== Pseudomonas aeruginosa NosL protein (nosL) [Q9HYK8] ==

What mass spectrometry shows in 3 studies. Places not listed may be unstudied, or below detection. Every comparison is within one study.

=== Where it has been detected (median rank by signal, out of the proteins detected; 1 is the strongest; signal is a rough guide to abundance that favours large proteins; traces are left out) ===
cultured cells: #2100 of 3400 (2 studies, 1600 to 2600)

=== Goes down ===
oxaborole-resistant mutant 10 vs wild type [Pseudomonas aeruginosa cultured in LB medium to early stationary phase]: 1.5× (n=4)
oxaborole-resistant mutant 11 vs wild type [Pseudomonas aeruginosa cultured in LB medium to early stationary phase]: 1.6× (n=4)